## Arabidopsis thaliana Anaerobic nitrite reductase AHB2 (AHB2)

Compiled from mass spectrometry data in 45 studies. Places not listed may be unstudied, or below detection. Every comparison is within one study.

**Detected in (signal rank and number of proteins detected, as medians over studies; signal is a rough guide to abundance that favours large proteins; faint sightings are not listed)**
* whole plant  rank 880 of 4600 (5 studies, 820 to 2800)
* rosette  rank 790 of 3100 (4 studies, 470 to 1000)
* leaf epidermis  rank 960 of 3700 (1 study)
* leaf  rank 820 of 2600 (12 studies, middle half 720 to 1200)
* leaf epidermis (Arabidopsis thaliana with Fusarium graminearum)  rank 1000 of 3600 (1 study)
* shoot  rank 1400 of 4400 (3 studies, 1200 to 2800)
* seedling  rank 1500 of 3800 (17 studies, middle half 1100 to 2000)
* root  rank 2400 of 6100 (2 studies, 1800 to 2900)
* seedling (Arabidopsis thaliana with Actinacidiphila bryophytorum)  rank 1600 of 2400 (1 study)
* seedling (Arabidopsis thaliana with Actinacidiphila cocklensis)  rank 1600 of 2400 (1 study)

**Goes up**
* 48 h vs 26 h after imbibition, in seeds of Arabidopsis thaliana Col-0: 2.3x (n=3)
* imbibed (48 h) vs after-ripened seeds, monosomal fraction, in seeds of Arabidopsis thaliana accession Col-0: 13x (n=3)
* 150 mM NaCl for 2 days vs untreated, in Col-0, in seedlings of Arabidopsis thaliana Col-0: 5.1x (n=3)

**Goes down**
* iron deficiency vs control, in rosette leaves of hydroponically grown Arabidopsis thaliana Col-0 plants: 2x (n=4)
* simultaneous copper and iron deficiency vs control, in rosette leaves of hydroponically grown Arabidopsis thaliana Col-0 plants: 1.9x (n=4)
* Cvi-0 vs Col-0, imbibed seeds, monosomal fraction, in seeds of Arabidopsis thaliana accession Cvi-0 vs seeds of Arabidopsis thaliana accession Col-0: 3.5x (n=3)
* gun1-101 clpc1 double mutant (20 days) vs wild type (11 days), in seedlings of Arabidopsis thaliana Col-0: 1.7x (n=3)
* nitrogen starvation vs control with nitrogen, in Arabidopsis thaliana Col-0 plants: 1.5x (n=4)
* nitrogen starvation vs control with nitrogen, in atg5 knockout, in Arabidopsis thaliana plants: 1.7x (n=4)